TY2B-OR2 – Transposon Ty2-OR2 Gag-Pol polyprotein, Saccharomyces cerevisiae

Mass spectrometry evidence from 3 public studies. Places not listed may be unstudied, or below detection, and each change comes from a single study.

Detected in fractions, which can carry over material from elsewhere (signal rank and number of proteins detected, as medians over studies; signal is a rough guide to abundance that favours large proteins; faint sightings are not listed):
cultured cells, chromatin | no. 110 of 4000 (1 study)

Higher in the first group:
37 °C for 60 min vs 25 °C, Hsf1-depleted Msn2/4-deleted cells — Saccharomyces cerevisiae cells — quantified only in Mutant pellet 37C (n=3)
8 mM DTT (2 h) vs untreated — whole-cell homogenate of Saccharomyces cerevisiae (strain SSY122) cells grown in SCD medium — quantified only in DTT (n=3)
2 ug/ml tunicamycin (3 h) vs untreated — whole-cell homogenate of Saccharomyces cerevisiae (strain SSY122) cells grown in SCD medium — quantified only in tunicamycin (n=3)

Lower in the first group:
Zeocin vs untreated, in wild-type cells — chromatin fraction of alpha-factor G1-arrested Saccharomyces cerevisiae cells — 1.6-fold (n=3)